== Ultracentrifuge-purified human erythrocyte membrane vesicles from frozen versus fresh blood ==

Extruded red cell membrane vesicles were separated from aggregates and debris by ultracentrifugation over a trisodium citrate cushion, keeping the lighter vesicle fractions. The starting red cells came from one donation, processed fresh or after 21 days at -80 °C without cryoprotectant.

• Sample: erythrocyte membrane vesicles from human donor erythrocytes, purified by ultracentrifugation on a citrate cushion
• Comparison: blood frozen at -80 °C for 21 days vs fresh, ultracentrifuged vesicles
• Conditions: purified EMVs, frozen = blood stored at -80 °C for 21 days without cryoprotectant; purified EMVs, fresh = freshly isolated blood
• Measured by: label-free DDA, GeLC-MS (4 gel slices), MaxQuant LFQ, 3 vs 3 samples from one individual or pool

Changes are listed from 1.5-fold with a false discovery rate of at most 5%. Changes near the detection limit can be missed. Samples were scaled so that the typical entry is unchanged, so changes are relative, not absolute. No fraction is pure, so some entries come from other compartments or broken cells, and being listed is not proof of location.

Of 276 proteins tested, 50 were higher and 50 lower in “purified EMVs, frozen” than in “purified EMVs, fresh”.

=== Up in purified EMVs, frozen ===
symbol	name	fold
STX7	Syntaxin-7	66×
SLC4A2	Anion exchange protein 2	39×
ADD2	Beta-adducin	21×
C1QC	Complement C1q subcomponent subunit C	18×
ACTB	Actin, cytoplasmic 1	16×
C1QB	Complement C1q subcomponent subunit B	16×
APOH	Beta-2-glycoprotein 1	15×
DMTN	Dematin	15×
FABP5	Fatty acid-binding protein 5	14×
ADD1	Alpha-adducin	13×
IGKV3-11/IGKV3D-11	Immunoglobulin kappa variable 3-11	12×
SH3BGRL	Adapter SH3BGRL	12×
RAB39A/RAB6B/RAB6A	Ras-related protein Rab-39A	11×
IGKV3-15/IGKV3D-15/IGKV3D-7	Immunoglobulin kappa variable 3-15	11×
RAB8A/RAB13	Ras-related protein Rab-8A	11×
MTHFD1	C-1-tetrahydrofolate synthase, cytoplasmic	10×
ATP2B4	Plasma membrane calcium-transporting ATPase 4	9.7×
IGKV3-20/IGKV3D-20	Immunoglobulin kappa variable 3-20	9.3×
CNP	2',3'-cyclic-nucleotide 3'-phosphodiesterase	7.9×
TPM1	Tropomyosin alpha-1 chain	7.8×
TPM3	Tropomyosin alpha-3 chain	7.3×
TXNDC5	Thioredoxin domain-containing protein 5	7×
P4HB	Protein disulfide-isomerase	6.6×
ANK1	Ankyrin-1	6.6×
PRKACA/PRKACB	cAMP-dependent protein kinase catalytic subunit alpha	6.4×
GLIPR2	Golgi-associated plant pathogenesis-related protein 1	5.8×
GMFB	Glia maturation factor beta	5.1×
TMOD1	Tropomodulin-1	4.4×
CALM3/CALM2/CALM1	Calmodulin-3	4.3×
EPB41	Protein 4.1	4.2×
SH3BGRL3	SH3 domain-binding glutamic acid-rich-like protein 3	4.1×
GAPDH	Glyceraldehyde-3-phosphate dehydrogenase	3.7×
SEC22B	Vesicle-trafficking protein SEC22b	3.6×
GANAB	Neutral alpha-glucosidase AB	3.6×
ENDOD1	Endonuclease domain-containing 1 protein	3.2×
SPTB	Spectrin beta chain, erythrocytic	3.1×
MPP1	55 kDa erythrocyte membrane protein	3.1×
ALDOA	Fructose-bisphosphate aldolase A	2.6×

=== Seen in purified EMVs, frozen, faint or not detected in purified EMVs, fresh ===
gene	name	replicates detected
AK1	Adenylate kinase isoenzyme 1	3/3
PRKAR1A	cAMP-dependent protein kinase type I-alpha regulatory subunit	3/3
ADD3	Gamma-adducin	3/3
RAB5B	Ras-related protein Rab-5B	3/3
PRKCSH	Glucosidase 2 subunit beta	3/3
STXBP3	Syntaxin-binding protein 3	3/3
RAB2B/RAB2A	Ras-related protein Rab-2B	3/3
C4BPA	C4b-binding protein alpha chain	3/3
RAP1B/RAP1BL	Ras-related protein Rap-1b	3/3
XK	Endoplasmic reticulum membrane adapter protein XK	3/3
RAB21	Ras-related protein Rab-21	3/3
DNAJB4	DnaJ homolog subfamily B member 4	3/3

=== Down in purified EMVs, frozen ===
gene name	name	fold
PSMB4	Proteasome subunit beta type-4	63×
PSMA5	Proteasome subunit alpha type-5	54×
PSMA4	Proteasome subunit alpha type-4	52×
ST13/ST13P5/ST13P4	Hsc70-interacting protein	52×
PSMB1	Proteasome subunit beta type-1	37×
PSMA1	Proteasome subunit alpha type-1	33×
BPGM	Bisphosphoglycerate mutase	29×
PNP	Purine nucleoside phosphorylase	26×
PIP4K2A	Phosphatidylinositol 5-phosphate 4-kinase type-2 alpha	25×
PSMB3	Proteasome subunit beta type-3	22×
PSMA7	Proteasome subunit alpha type-7	21×
GFUS	GDP-L-fucose synthase	20×
AHCY	Adenosylhomocysteinase	19×
LDHB	L-lactate dehydrogenase B chain	18×
ALAD	Delta-aminolevulinic acid dehydratase	17×
PSMA3	Proteasome subunit alpha type-3	16×
PSMD3	26S proteasome non-ATPase regulatory subunit 3	14×
PSMB7	Proteasome subunit beta type-7	14×
PRTN3	Myeloblastin	13×
PRDX1	Peroxiredoxin-1	13×
H2BC21/H2BC3/H2BC17/…	Histone H2B type 2-E	12×
GYPA	Glycophorin-A	12×
PSMA2	Proteasome subunit alpha type-2	11×
HSPA1B/HSPA1A	Heat shock 70 kDa protein 1B	11×
PSMB2	Proteasome subunit beta type-2	10×
H4C1	Histone H4	9.6×
NME1	Nucleoside diphosphate kinase A	9.3×
CAND1	Cullin-associated NEDD8-dissociated protein 1	9.2×
MSN	Moesin	8.7×
TALDO1	Transaldolase	8.3×
YWHAZ	14-3-3 protein zeta/delta	8.3×
MNDA	Myeloid cell nuclear differentiation antigen	8.2×
YWHAE	14-3-3 protein epsilon	7.4×
DERA	Deoxyribose-phosphate aldolase	7.4×
HBG2	Hemoglobin subunit gamma-2	7.3×
PSMA6	Proteasome subunit alpha type-6	6.9×
H2AC14/H2AC12/H2AJ/…	Histone H2A type 1-J	6.8×
PSMB5	Proteasome subunit beta type-5	6.5×
PRDX2	Peroxiredoxin-2	5.7×
H3-3A/H3C15/H3-4/…	Histone H3.3	5.4×
GOT1	Aspartate aminotransferase, cytoplasmic	5.4×
H2BC13/H2BC14/H2BC15/…	Histone H2B type 1-L	4.6×
GYPC	Glycophorin-C	4.5×
CA1	Carbonic anhydrase 1	3.7×
HSPA8	Heat shock cognate 71 kDa protein	3.6×
HBB	Hemoglobin subunit beta	3.5×
YWHAB	14-3-3 protein beta/alpha	3.4×
BPI	Bactericidal permeability-increasing protein	3.1×
CTSG	Cathepsin G	2.8×
ACLY	ATP-citrate synthase	2.4×

Membrane skeleton components (adducins, dematin, ankyrin-1, actin, tropomyosins), small Rab and Rap GTPases, and complement C1q are higher in vesicles from frozen blood. Proteasome subunits and several cytosolic enzymes are lower. Glycophorin A is also markedly reduced, which could matter for vesicle surface properties. The replicates are repeats from a single donation, so the differences may not hold for other donors.